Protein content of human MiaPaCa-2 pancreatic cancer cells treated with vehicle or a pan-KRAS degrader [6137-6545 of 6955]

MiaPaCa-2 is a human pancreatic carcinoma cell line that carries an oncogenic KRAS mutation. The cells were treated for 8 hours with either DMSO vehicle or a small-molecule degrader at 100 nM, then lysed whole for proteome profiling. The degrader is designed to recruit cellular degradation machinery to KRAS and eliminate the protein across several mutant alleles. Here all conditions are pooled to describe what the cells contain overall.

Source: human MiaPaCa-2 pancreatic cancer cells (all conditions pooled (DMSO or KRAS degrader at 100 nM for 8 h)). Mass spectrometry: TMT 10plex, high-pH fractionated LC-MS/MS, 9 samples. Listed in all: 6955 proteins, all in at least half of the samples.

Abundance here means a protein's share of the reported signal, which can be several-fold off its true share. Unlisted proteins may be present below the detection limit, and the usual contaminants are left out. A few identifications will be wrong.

gene	share (ppm)
MAP4K2	11
LMO7	11
FZD7	11
PYURF	11
SYDE1	11
FAM76A	11
FCHSD2	11
CDS2	11
ROGDI	10
MPV17L	10
MAD2L1BP	10
RNF167	10
DMAC2L	10
CLTCL1	10
TNFRSF10A	10
TAF1C	10
GPR108	10
TAB2	10
EPM2AIP1	10
FAM171A2	10
ARG2	10
CMC2	10
PLPP6	10
DPH6	10
TSR2	10
FKRP	10
SRGN	10
CCNYL1	10
ATF6B	10
KLHL12	10
KBTBD7	10
NGRN	10
DTWD2	10
ZNF706	10
SKIC2	10
GID4	10
DGKD	10
ZBTB1	10
RBIS	10
TSEN2	10
TAPT1	10
MICALL2	10
VEZT	10
FAM199X	10
PCDHGC3	10
USF1	10
LIMD2	10
KLHDC3	10
UBIAD1	10
CASP7	10
ARSA	10
APH1A	10
HDAC9	10
INPP5B	10
PRR14L	10
ASB3	10
CDCA4	10
CHD5	9.9
COX16	9.9
ARRDC1	9.9
C2CD4C	9.9
SGK1	9.9
FAAP20	9.9
FAM200C	9.9
MKNK1	9.9
WEE1	9.9
R3HDM2	9.8
SLC39A8	9.8
PIK3CA	9.8
CTF1	9.8
PRR11	9.8
RNF34	9.7
RAB7B	9.7
ZFX/ZFY	9.7
FADS3	9.7
FBXW2	9.7
TOR4A	9.7
ZDHHC14	9.7
TMEM9	9.7
NKX2-5	9.7
DESI1	9.7
OGFOD2	9.7
ZNF324/ZNF324B	9.7
GPAM	9.6
TANGO2	9.6
GALT	9.6
L3MBTL3	9.6
TXNRD3	9.6
SUMF1	9.6
DFFB	9.6
SPAG1	9.6
XYLB	9.6
NEMP1	9.6
RALBP1	9.6
RECQL4	9.6
SDHAF4	9.6
MTSS2	9.6
SYVN1	9.6
PRADC1	9.5
RNF149	9.5
USP20	9.4
STEAP3	9.4
TRIM65	9.4
FBXL8	9.4
SCAP	9.4
KDM2B	9.4
POLR3D	9.4
PNMA1	9.4
EFCAB14	9.4
CHD6	9.4
RPS6KB2	9.4
TMUB1	9.3
DRC7	9.3
TANK	9.3
ZDHHC20	9.3
KLHDC10	9.2
HFE	9.2
CPNE8	9.2
TNFRSF1A	9.2
HDAC7	9.2
SLC23A2	9.2
TMEM126B	9.2
HOMEZ	9.2
CLSTN1	9.2
VRK3	9.1
TRERF1	9.1
TSPAN4	9.1
F11R	9.1
CDCA5	9.1
COMMD2	9.1
ELP5	9.1
EFNA5	9.1
RAP1GAP2	9
PCDH15	9
DHX40	9
LMBRD2	9
ASPHD1	9
ZBED5	9
AMPD3	9
GPRASP2	9
MAPKAPK5	9
ZFP36L2	9
PTPN14	9
CTU1	8.9
PHLPP1	8.9
TRPC4AP	8.9
SMPD2	8.9
ID1	8.9
SLC12A6	8.9
TMCO6	8.9
TEPSIN	8.9
HGSNAT	8.9
ZCCHC10	8.9
AP1S2	8.8
GTPBP2	8.8
LIN52	8.8
PGM2L1	8.8
SUPT20H	8.8
SYP	8.8
COA4	8.8
RANGRF	8.8
GDE1	8.8
TMEM167B	8.8
ZNRF2	8.8
FUCA1	8.8
BRMS1	8.8
GEMIN7	8.7
TRIT1	8.7
POLI	8.7
CARD17P	8.7
NAPEPLD	8.7
NEK1	8.7
TTC14	8.7
TREX1	8.7
PPHLN1	8.7
ALG8	8.6
LYRM9	8.6
SPPL2B	8.6
GABARAP/GABARAPL1	8.6
TNKS	8.6
CELF2	8.6
SLC30A6	8.6
DUSP14	8.6
MARF1	8.6
CBX6	8.6
ELAC1	8.6
LLGL2	8.6
RLIM	8.6
ABCB6	8.6
SENP5	8.5
TBC1D20	8.5
EPS8	8.5
CYSTM1	8.5
EPC2	8.5
EFCAB7	8.5
ALKBH3	8.5
CDIN1	8.4
DKK1	8.4
ARAP1	8.4
VPS54	8.4
ARHGEF3	8.4
BRSK2	8.4
HLA-E	8.4
MTRF1L	8.4
SDCCAG8	8.3
ZNF814	8.3
UBTD2	8.3
ATG2A	8.3
UBE3D	8.3
ZBED1	8.3
DIS3L	8.3
PHF12	8.3
R3HCC1	8.2
DTNB/DTNA	8.2
ADCK1	8.2
BTRC	8.2
CDK2AP1/CDK2AP2	8.2
PRPF18	8.2
RAB6B	8.2
ARHGAP39	8.2
CEP164	8.2
ICAM5	8.2
PJA1	8.2
SNX24	8.2
ZFPL1	8.1
KIF13A	8.1
MACIR	8.1
IFT20	8.1
C9orf40	8.1
THEMIS2	8
CCNT2	8
BCL7B	8
ADGRL1	8
HERPUD2	8
PLCH1	8
GDPGP1	8
MRM2	8
DHRS13	8
C6orf136	8
BRK1	8
JMY	7.9
LSM5	7.9
RELL1	7.9
POMT2	7.9
AREG	7.9
ULK1	7.9
LHX1/LHX5	7.9
SLC47A1	7.9
ATG12	7.9
CCNDBP1	7.8
LMF1	7.8
SLC39A7	7.8
WDR25	7.8
KLHL36	7.8
TRMU	7.8
WDR37	7.8
FEM1A	7.8
COMMD3	7.8
RAD9A	7.8
ZDHHC18	7.8
FGGY	7.7
RAB8B	7.7
TRIM21	7.7
GPCPD1	7.7
GLIPR2	7.7
GNPTG	7.7
DPF2	7.7
NFYB	7.7
MCL1	7.6
B4GALT1	7.6
NAGPA	7.6
THUMPD2	7.6
NOTCH3	7.6
XYLT1	7.6
MARCKS	7.6
SLC37A4	7.6
DES	7.5
SHKBP1	7.5
TIPIN	7.5
MAML1	7.5
ZNF48	7.5
ZNF8	7.5
ZKSCAN8	7.5
TSPYL2	7.5
TMEM167A	7.5
INPP4B	7.4
TMEM248	7.4
TATDN2	7.4
R3HCC1L	7.4
BICRA	7.4
OSGEPL1	7.4
ABTB2	7.4
DENND11	7.4
TSPAN3	7.3
EPC1	7.3
RFFL	7.3
GPSM2	7.3
R3HDM4	7.3
C18orf32	7.3
CLK2	7.3
PARD6A	7.3
TOR3A	7.3
NEK4	7.2
KXD1	7.2
FEM1B	7.2
EPHX4	7.2
RBM18	7.2
MYLK2	7.2
MUTYH	7.2
NRBP2	7.2
AKR1D1	7.1
MSANTD2	7.1
ATAT1	7.1
CAVIN3	7.1
CDK19	7.1
RBMX2	7.1
WRAP73	7.1
SERINC3	7.1
GPX1	7.1
RPP25L	7
SLC26A6	7
MEIS2/MEIS3P1/MEIS3	7
SEMA6B	7
GRB7	7
ARL8A	6.9
ABCC5	6.9
FBXL15	6.9
IFFO1/IFFO2	6.9
COMMD8	6.8
NECTIN3	6.8
TNFRSF10B	6.8
TPST1/TPST2	6.8
STRADA	6.8
COL6A3	6.8
HPF1	6.8
SMCR8	6.7
LRP8	6.7
MALSU1	6.7
PDLIM1	6.7
HMGXB3	6.7
BRD9	6.7
FZD6	6.7
CASC3	6.7
CYB561	6.7
DYNC2LI1	6.7
CUEDC1	6.6
ABL2	6.6
RHOF	6.6
SIDT2	6.5
RIC8B	6.5
PDGFC	6.5
ZNF146	6.5
CRTC3	6.5
SFMBT1	6.5
TCEAL8	6.5
CTNNA2	6.5
THAP11	6.5
MTF2	6.4
SPHK2	6.4
VGLL4	6.4
CDKN3	6.4
FAM8A1	6.4
CSPP1	6.4
ALG10B/ALG10	6.4
SEMA4C	6.4
ENO3	6.4
ISOC2	6.4
RAB31	6.4
ATP23	6.3
ULK3	6.3
DNAJA4	6.3
ZFYVE9	6.3
TTYH3	6.3
PRSS23	6.3
PDCD7	6.3
ATN1	6.3
ZNF141/ZNF732	6.2
UBE2F	6.2
ZNF655	6.2
BCL2L12	6.2
PRDM10	6.2
DNM1	6.2
SHOX/SHOX2	6.2
DAP	6.2
ARHGEF28	6.2
VMA22	6.2
EVPL	6.2
NTAN1	6.2
FADD	6.2
TRAPPC1	6.1
MRPS18C	6.1
PHETA1	6.1
SAP30	6.1
TCEAL1	6.1
CLDND1	6.1
JRK	6
IDNK	6
NDUFAF6	6
CCNL2	6
SLC16A2	6
RETREG2	6
SLC45A1	6
RAB36	6
GON7	6
CASTOR1	6
CAMKK1	6
PRIMPOL	5.9
RMI2	5.9
EYA3	5.9